Proteins of wild-type mouse liver (1 to 287 of 5178)

Whole liver from wild-type mice was lysed and its proteins measured by label-free data-independent mass spectrometry. These animals served as reference controls in a study of how the ER membrane complex (EMC), which inserts membrane proteins into the endoplasmic reticulum, affects fat storage.

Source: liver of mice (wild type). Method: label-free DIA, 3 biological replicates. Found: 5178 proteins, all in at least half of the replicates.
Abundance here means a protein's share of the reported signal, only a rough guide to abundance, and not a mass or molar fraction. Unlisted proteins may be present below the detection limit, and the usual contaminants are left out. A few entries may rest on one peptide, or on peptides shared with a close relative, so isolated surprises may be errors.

Fatty acid-binding protein, liver (Fabp1): 6.6%; Glutathione S-transferase P 1 (Gstp1): 2.1%; Carbamoyl-phosphate synthase [ammonia], mitochondrial (Cps1): 1.4%; Carbonic anhydrase 3 (Ca3): 1.3%; Alcohol dehydrogenase 1 (Adh1): 1%; Glutathione S-transferase Mu 1 (Gstm1): 0.96%; Histone H4 (H4c1): 0.93%; Fructose-bisphosphate aldolase B (Aldob): 0.9%; Argininosuccinate synthase (Ass1): 0.82%; Major urinary protein 17 (Mup17/Mup1/Mup2): 0.81%; Glyceraldehyde-3-phosphate dehydrogenase (Gapdh): 0.77%; Multifunctional protein CAD (Cad/Cps1): 0.74%; Glutathione S-transferase Mu 6 (Gstm6/Gstm1/Gstm2/…): 0.73%; Regucalcin (Rgn): 0.71%; Histone H2AX (H2ax/Hist1h2af): 0.66%; Peroxiredoxin-1 (Prdx1): 0.63%; Betaine--homocysteine S-methyltransferase 1 (Bhmt/Bhmt2): 0.62%; Elongation factor 1-alpha 1 (Eef1a1): 0.61%; Hemoglobin subunit beta-1 (Hbb-b1/Hbb-b2): 0.61%; Glutathione S-transferase A3 (Gsta3): 0.6%; 2-iminobutanoate/2-iminopropanoate deaminase (Rida): 0.58%; Sterol carrier protein 2 (Scp2): 0.58%; Microsomal glutathione S-transferase 1 (Mgst1): 0.56%; Hydroxymethylglutaryl-CoA synthase, mitochondrial (Hmgcs2): 0.55%; 3-ketoacyl-CoA thiolase, mitochondrial (Acaa2): 0.55%; Aldehyde dehydrogenase, mitochondrial (Aldh2): 0.5%; ATP synthase F(1) complex catalytic subunit beta, mitochondrial (Atp5f1b): 0.48%.
Arginase-1 (Arg1): 0.48%; Glycine N-methyltransferase (Gnmt): 0.47%; Ornithine transcarbamylase, mitochondrial (Otc): 0.45%; Adenosylhomocysteinase (Ahcy): 0.45%; Uricase (Uox): 0.44%; Fructose-1,6-bisphosphatase 1 (Fbp1): 0.44%; Actin, cytoplasmic 1 (Actb/Actg1): 0.42%; Cytosolic 10-formyltetrahydrofolate dehydrogenase (Aldh1l1): 0.42%; Peroxiredoxin-4 (Prdx4/Prdx1): 0.41%; Methanethiol oxidase (Selenbp1/Selenbp2): 0.41%; Glutathione S-transferase A2 (Gsta2/Gsta1/Gsta3): 0.4%; Beta-actin-like protein 2 (Actbl2): 0.4%; ATP synthase F(1) complex subunit alpha, mitochondrial (Atp5f1a): 0.4%; Carboxylesterase 3A (Ces3a): 0.4%; Sorbitol dehydrogenase (Sord): 0.38%; Malate dehydrogenase, cytoplasmic (Mdh1): 0.38%; Aspartate aminotransferase, mitochondrial (Got2): 0.38%; Peptidyl-prolyl cis-trans isomerase A (Ppia): 0.37%; Glutamate dehydrogenase 1, mitochondrial (Glud1): 0.36%; Histone H2B type 1-F/J/L (H2bc7/H2bc9/H2bc21/…): 0.36%; Heat shock protein HSP 90-beta (Hsp90ab1): 0.34%; D-dopachrome decarboxylase (Ddt): 0.32%; Fumarylacetoacetase (Fah): 0.31%; Estradiol 17 beta-dehydrogenase 5 (Akr1c6/Akr1c18): 0.3%; ADP/ATP translocase 2 (Slc25a5): 0.29%; UDP-glucuronosyltransferase 1-2 (Ugt1a2/Ugt1a9/Ugt1a1/…): 0.29%; Carboxylesterase 1C (Ces1c/Ces1e/Ces1/…): 0.29%.
Cytochrome c oxidase subunit 2 (Mtco2): 0.29%; Heat shock protein HSP 90-alpha (Hsp90aa1/Hsp90ab1): 0.28%; 3-ketoacyl-CoA thiolase B, peroxisomal (Acaa1b/Acaa1a): 0.28%; Histone H3.3C (H3-5/H3c1/H3c2/…): 0.28%; Aldehyde dehydrogenase, cytosolic 1 (Aldh1a7/Aldh1a1): 0.28%; 10 kDa heat shock protein, mitochondrial (Hspe1): 0.28%; Alpha-enolase (Eno1): 0.28%; Catalase (Cat): 0.28%; Electron transfer flavoprotein subunit beta (Etfb): 0.27%; Aldehyde dehydrogenase 1A1 (Aldh1a1): 0.27%; Glutathione peroxidase 1 (Gpx1): 0.27%; Electron transfer flavoprotein subunit alpha, mitochondrial (Etfa): 0.27%; Bifunctional epoxide hydrolase 2 (Ephx2): 0.25%; Heat shock cognate 71 kDa protein (Hspa8): 0.25%; Histone H2A type 1-F (Hist1h2af): 0.24%; Long-chain-fatty-acid--CoA ligase 1 (Acsl1): 0.24%; Hemoglobin subunit alpha (Hba): 0.24%; Endoplasmic reticulum chaperone BiP (Hspa5): 0.23%; Cytochrome P450 2E1 (Cyp2e1): 0.23%; L-lactate dehydrogenase A chain (Ldha): 0.23%; ATP synthase F(0) complex subunit g, mitochondrial (Atp5mg): 0.23%; 60 kDa heat shock protein, mitochondrial (Hspd1): 0.23%; Cysteine sulfinic acid decarboxylase (Csad): 0.23%; Calreticulin (Calr): 0.23%; Homogentisate 1,2-dioxygenase (Hgd): 0.23%; Heat shock 70 kDa protein 1-like (Hspa1l/Hspa2/Hspa1b/…): 0.23%; Ubiquitin-ribosomal protein eS31 fusion protein (Rps27a/Uba52): 0.22%.
Small ribosomal subunit protein uS2 (Rpsa): 0.22%; 3-hydroxyanthranilate 3,4-dioxygenase (Haao): 0.22%; Peroxiredoxin-6 (Prdx6): 0.22%; Protein disulfide-isomerase (P4hb): 0.21%; Tubulin alpha-4A chain (Tuba4a/Tuba1c/Tuba8): 0.21%; 4-hydroxyphenylpyruvate dioxygenase (Hpd): 0.2%; Malate dehydrogenase, mitochondrial (Mdh2): 0.2%; Carboxylesterase 1D (Ces1d): 0.2%; Endoplasmin (Hsp90b1): 0.2%; Triokinase/FMN cyclase (Tkfc): 0.2%; Isocitrate dehydrogenase [NADP] cytoplasmic (Idh1): 0.2%; Acyl-coenzyme A synthetase ACSM1, mitochondrial (Acsm1): 0.19%; UDP-glucuronosyltransferase 2B17 (Ugt2b17): 0.19%; Peroxisomal bifunctional enzyme (Ehhadh): 0.19%; Cytochrome P450 2D10 (Cyp2d10): 0.19%; Selenium-binding protein 2 (Selenbp2): 0.19%; Peroxisomal acyl-coenzyme A oxidase 1 (Acox1): 0.19%; Keratin, type II cytoskeletal 8 (Krt8): 0.19%; Methylmalonate-semialdehyde/malonate-semialdehyde dehydrogenase [acylating], mitochondrial (Aldh6a1): 0.18%; Keratin, type I cytoskeletal 18 (Krt18/Krt19): 0.18%; ATP synthase F(0) complex subunit f, mitochondrial (Atp5mf): 0.18%; Glycerol-3-phosphate dehydrogenase [NAD(+)], cytoplasmic (Gpd1): 0.18%; Argininosuccinate lyase (Asl): 0.17%; Thiosulfate sulfurtransferase (Tst): 0.17%; Albumin (Alb): 0.17%; Acetyl-CoA acetyltransferase, mitochondrial (Acat1): 0.17%; Pyruvate carboxylase, mitochondrial (Pc): 0.17%.
ADP/ATP translocase 1 (Slc25a4/Slc25a5/Slc25a31): 0.17%; Glycogen phosphorylase, brain form (Pygb/Pygl/Pygm): 0.17%; S-adenosylmethionine synthase isoform type-1 (Mat1a): 0.17%; Trifunctional enzyme subunit beta, mitochondrial (Hadhb): 0.16%; Sarcosine dehydrogenase, mitochondrial (Sardh): 0.16%; Cytochrome b5 (Cyb5a): 0.15%; Maleylacetoacetate isomerase (Gstz1): 0.15%; Succinate--CoA ligase [ADP/GDP-forming] subunit alpha, mitochondrial (Suclg1): 0.15%; Aldo-keto reductase family 1 member A1 (Akr1a1): 0.15%; Medium-chain acyl-CoA ligase ACSF2, mitochondrial (Acsf2): 0.15%; Pyrethroid hydrolase Ces2e (Ces2e/Ces2a/Ces2c): 0.14%; Nucleoside diphosphate kinase A (Nme1/Nme2): 0.14%; Cytochrome c oxidase subunit 6B1 (Cox6b1): 0.14%; Major urinary protein 1 (Mup1/Mup2): 0.14%; Tubulin beta-4B chain (Tubb4b/Tubb6/Tubb4a): 0.14%; Glutaryl-CoA dehydrogenase, mitochondrial (Gcdh): 0.14%; Thioredoxin (Txn): 0.14%; Cytochrome c oxidase subunit 4 isoform 1, mitochondrial (Cox4i1): 0.14%; Glutathione S-transferase A1 (Gsta1/Gsta4/Gsta3): 0.13%; Cytochrome b-c1 complex subunit 1, mitochondrial (Uqcrc1): 0.13%; Retinol dehydrogenase 7 (Rdh7/Hsd17b6): 0.13%; Glutamine synthetase (Glul): 0.13%; Membrane-associated progesterone receptor component 1 (Pgrmc1): 0.13%; Peroxiredoxin-5, mitochondrial (Prdx5): 0.13%; Hydroxyacyl-coenzyme A dehydrogenase, mitochondrial (Hadh): 0.13%; Adenylate kinase 2, mitochondrial (Ak2): 0.13%; Triosephosphate isomerase (Tpi1): 0.13%.
Protein disulfide-isomerase A3 (Pdia3): 0.13%; Indolethylamine N-methyltransferase (Inmt): 0.13%; Phosphoglycerate kinase 1 (Pgk1): 0.13%; ATP synthase F(1) complex subunit gamma, mitochondrial (Atp5f1c): 0.13%; 2-aminomuconic semialdehyde dehydrogenase (Aldh8a1): 0.13%; Carboxylesterase 1E (Ces1e/Ces1f): 0.12%; SEC14-like protein 2 (Sec14l2): 0.12%; ATP synthase peripheral stalk subunit d, mitochondrial (Atp5pd): 0.12%; Small ribosomal subunit protein uS3 (Rps3): 0.12%; Pyrethroid hydrolase Ces2a (Ces2a): 0.12%; ATP synthase peripheral stalk subunit OSCP, mitochondrial (Atp5po): 0.12%; Epoxide hydrolase 1 (Ephx1): 0.12%; Large ribosomal subunit protein uL15 (Rpl27a): 0.12%; Pterin-4-alpha-carbinolamine dehydratase (Pcbd1): 0.12%; Alpha-aminoadipic semialdehyde dehydrogenase (Aldh7a1): 0.12%; Trifunctional enzyme subunit alpha, mitochondrial (Hadha): 0.12%; Alcohol dehydrogenase class-3 (Adh5): 0.12%; Peroxisomal multifunctional enzyme type 2 (Hsd17b4): 0.12%; Cystathionine gamma-lyase (Cth): 0.12%; Ribonuclease inhibitor (Rnh1): 0.12%; Heat shock-related 70 kDa protein 2 (Hspa2/Hspa8): 0.12%; ATP synthase peripheral stalk subunit b, mitochondrial (Atp5pb): 0.12%; D-beta-hydroxybutyrate dehydrogenase, mitochondrial (Bdh1): 0.12%; Medium-chain specific acyl-CoA dehydrogenase, mitochondrial (Acadm): 0.12%; Profilin-1 (Pfn1): 0.12%; Carboxylesterase 1F (Ces1f): 0.12%; Cytochrome c oxidase subunit 6C (Cox6c): 0.11%.
NADP-dependent malic enzyme (Me1): 0.11%; ATP-binding cassette sub-family D member 3 (Abcd3): 0.11%; Retinol dehydrogenase 16 (Rdh16): 0.11%; Cytochrome b-c1 complex subunit 2, mitochondrial (Uqcrc2): 0.11%; Tubulin beta-1 chain (Tubb1/Tubb4b/Tubb5/…): 0.11%; Transmembrane protein 205 (Tmem205): 0.11%; 2,4-dienoyl-CoA reductase [(3E)-enoyl-CoA-producing], mitochondrial (Decr1): 0.11%; Cytochrome P450 2D9 (Cyp2d9): 0.11%; Short-chain specific acyl-CoA dehydrogenase, mitochondrial (Acads): 0.11%; Phenazine biosynthesis-like domain-containing protein 2 (Pbld2/Pbld1): 0.11%; Cytosol aminopeptidase (Lap3): 0.11%; Alpha-1-antitrypsin 1-1 (Serpina1a/Serpina1b/Serpina1d): 0.11%; Cytochrome P450 2C37 (Cyp2c37/Cyp2c29/Cyp2c54/…): 0.11%; Delta-1-pyrroline-5-carboxylate dehydrogenase, mitochondrial (Aldh4a1): 0.11%; Major urinary protein 20 (Mup20): 0.11%; Phenylalanine-4-hydroxylase (Pah): 0.11%; Elongation factor 2 (Eef2): 0.11%; Urocanate hydratase (Uroc1): 0.11%; Microsomal triglyceride transfer protein large subunit (Mttp): 0.1%; Peptidyl-prolyl cis-trans isomerase B (Ppib): 0.1%; Nuclear pore complex protein Nup85 (Nup85): 0.1%; NADH-cytochrome b5 reductase 3 (Cyb5r3): 0.1%; Cytochrome c oxidase subunit NDUFA4 (Ndufa4): 0.1%; Superoxide dismutase [Mn], mitochondrial (Sod2): 0.1%; Cytochrome P450 2F2 (Cyp2f2): 0.1%; Long-chain specific acyl-CoA dehydrogenase, mitochondrial (Acadl): 0.1%; Stress-70 protein, mitochondrial (Hspa9): 0.1%.
Long-chain-fatty-acid--CoA ligase 6 (Acsl6): 0.1%; Small ribosomal subunit protein eS10 (Rps10): 0.1%; Catechol O-methyltransferase (Comt): 0.1%; Dihydropteridine reductase (Qdpr): 0.1%; Histone H1.2 (H1-2/H1-4/H1-3): 0.1%; Adenosine kinase (Adk): 0.1%; S-formylglutathione hydrolase (Esd): 0.1%; 14-3-3 protein gamma (Ywhag/Ywhae/Ywhaz/…): 0.1%; Dimethylglycine dehydrogenase, mitochondrial (Dmgdh): 0.099%; Solute carrier family 25 member 3 (Slc25a3): 0.099%; Sulfotransferase 2A8 (Sult2a8): 0.099%; Cytochrome P450 2D26 (Cyp2d26): 0.099%; Phosphoglycerate mutase 1 (Pgam1): 0.097%; Macrophage migration inhibitory factor (Mif): 0.096%; Ketohexokinase (Khk): 0.096%; Cytochrome c, somatic (Cycs): 0.095%; Flavin-containing monooxygenase 5 (Fmo5): 0.095%; Carboxylesterase 3B (Ces3b): 0.095%; Parkinson disease protein 7 homolog (Park7): 0.094%; Long-chain fatty acid transport protein 2 (Slc27a2): 0.094%; Small ribosomal subunit protein uS13 (Rps18): 0.093%; Small ribosomal subunit protein RACK1 (Rack1): 0.093%; Thioredoxin-dependent peroxide reductase, mitochondrial (Prdx3): 0.092%; Phosphatidylethanolamine-binding protein 1 (Pebp1): 0.091%; Fatty acid synthase (Fasn): 0.091%; Large ribosomal subunit protein eL22 (Rpl22): 0.089%; 11-beta-hydroxysteroid dehydrogenase 1 (Hsd11b1): 0.088%.
5-hydroxyisourate hydrolase (Urah): 0.088%; Sterol 26-hydroxylase, mitochondrial (Cyp27a1): 0.088%; 2-hydroxyacyl-CoA lyase 1 (Hacl1): 0.087%; Succinate dehydrogenase [ubiquinone] iron-sulfur subunit, mitochondrial (Sdhb): 0.087%; Small ribosomal subunit protein uS11 (Rps14): 0.087%; Small ribosomal subunit protein uS4 (Rps9): 0.087%; Protein NDRG2 (Ndrg2): 0.086%; Glutathione S-transferase omega-1 (Gsto1): 0.085%; UDP-glucuronosyltransferase 1A1 (Ugt1a1): 0.085%; Enoyl-CoA delta isomerase 1, mitochondrial (Eci1): 0.085%; Glycogen phosphorylase, liver form (Pygl/Pygm): 0.085%; Aldo-keto reductase family 1 member C13 (Akr1c13): 0.085%; 116 kDa U5 small nuclear ribonucleoprotein component (Eftud2/Eef2): 0.085%; START domain-containing protein 10 (Stard10): 0.084%; ATP synthase F(0) complex subunit e, mitochondrial (Atp5me): 0.084%; 3-hydroxyacyl-CoA dehydrogenase type-2 (Hsd17b10): 0.083%; Putative protein-lysine deacylase ABHD14B (Abhd14b): 0.083%; Glycine N-acyltransferase (Glyat): 0.083%; Cytochrome c1, heme protein, mitochondrial (Cyc1): 0.083%; Large ribosomal subunit protein eL27 (Rpl27): 0.083%; Pyruvate kinase PKLR (Pklr): 0.082%; Ubiquitin-like modifier-activating enzyme 5 (Uba5): 0.082%; Dihydrolipoyl dehydrogenase, mitochondrial (Dld): 0.082%; Cytochrome P450 4A12B (Cyp4a12b/Cyp4a12a): 0.082%; Inorganic pyrophosphatase (Ppa1): 0.081%; Methyltransferase-like 26 (Mettl26): 0.08%; Protein NipSnap homolog 1 (Nipsnap1): 0.08%.
Serine hydrolase BPHL (Bphl): 0.08%; Acyl-CoA-binding protein (Dbi): 0.079%; Nucleoside diphosphate kinase B (Nme2): 0.079%; Major urinary protein 3 (Mup3): 0.077%; Ras-related protein Rab-15 (Rab15): 0.077%; Heat shock 70 kDa protein 1B (Hspa1b/Hspa8): 0.077%; Histone H1.4 (H1-4): 0.077%; Cytochrome P450 2C29 (Cyp2c29): 0.076%; Small ribosomal subunit protein eS8 (Rps8): 0.076%; Large ribosomal subunit protein eL13 (Rpl13): 0.076%; Fructose-bisphosphate aldolase C (Aldoc/Aldoa/Aldob): 0.076%; 4-trimethylaminobutyraldehyde dehydrogenase (Aldh9a1): 0.076%; Transitional endoplasmic reticulum ATPase (Vcp): 0.076%; Cytochrome P450 1A2 (Cyp1a2): 0.075%; Enoyl-CoA hydratase, mitochondrial (Echs1): 0.075%; Liver carboxylesterase 1 (Ces1): 0.074%; Prohibitin 1 (Phb1): 0.074%; Large ribosomal subunit protein uL2 (Rpl8): 0.074%; Cytochrome b-c1 complex subunit Rieske, mitochondrial (Uqcrfs1): 0.073%; Succinate dehydrogenase [ubiquinone] flavoprotein subunit, mitochondrial (Sdha): 0.073%; Actin, aortic smooth muscle (Acta2): 0.073%; Lon protease homolog, mitochondrial (Lonp1): 0.072%; 3-ketoacyl-CoA thiolase A, peroxisomal (Acaa1a): 0.072%; 1,5-anhydro-D-fructose reductase (Akr1e2): 0.072%; Electrogenic aspartate/glutamate antiporter SLC25A12, mitochondrial (Slc25a12/Slc25a13): 0.072%; Peroxisomal coenzyme A diphosphatase NUDT7 (Nudt7): 0.072%; Heterogeneous nuclear ribonucleoproteins A2/B1 (Hnrnpa2b1): 0.071%.
Transketolase (Tkt): 0.071%; Aldehyde dehydrogenase family 3 member A2 (Aldh3a2): 0.071%; Tubulin alpha-1C chain (Tuba1c): 0.071%; UDP-glucuronosyltransferase 2A3 (Ugt2a3): 0.07%; Small COPII coat GTPase SAR1A (Sar1a/Sar1b): 0.07%; Glycogen [starch] synthase, liver (Gys2): 0.07%; Large ribosomal subunit protein uL5 (Rpl11): 0.07%; ATP-dependent RNA helicase A (Dhx9): 0.069%; Cytochrome P450 3A11 (Cyp3a11): 0.069%; Prohibitin-2 (Phb2): 0.068%; Small ribosomal subunit protein uS9 (Rps16): 0.068%; Aconitate hydratase, mitochondrial (Aco2): 0.068%; Small ribosomal subunit protein eS25 (Rps25): 0.068%; Succinate--CoA ligase [GDP-forming] subunit beta, mitochondrial (Suclg2): 0.068%; Electrogenic aspartate/glutamate antiporter SLC25A13, mitochondrial (Slc25a13): 0.067%; UTP--glucose-1-phosphate uridylyltransferase (Ugp2): 0.067%; Serum paraoxonase/arylesterase 1 (Pon1): 0.066%.

Hepatocyte metabolism dominates the list: liver fatty acid-binding protein, the urea-cycle enzymes Cps1, Ass1, Otc and Arg1, the methionine-cycle enzymes Bhmt, Gnmt and Ahcy, and major urinary proteins. Several glutathione S-transferases also rank high. Hemoglobin comes from blood retained in the tissue.